## Component of motile flagella 19 (Tb927.8.4640) in Trypanosoma brucei

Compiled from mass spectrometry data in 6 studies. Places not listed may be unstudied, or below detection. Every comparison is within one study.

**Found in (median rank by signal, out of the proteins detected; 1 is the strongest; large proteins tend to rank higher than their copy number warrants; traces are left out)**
• bloodstream form	rank 820 of 3900 (1 study)
• cultured cells	rank 1100 of 3700 (4 studies, 1100 to 1500)

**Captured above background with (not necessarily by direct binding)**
• anti-GFP pull-downs from cryomilled Trypanosoma brucei cells | TbVPS23 pull-down vs untagged control pull-down | quantified only in TbVPS23 bait (n=2)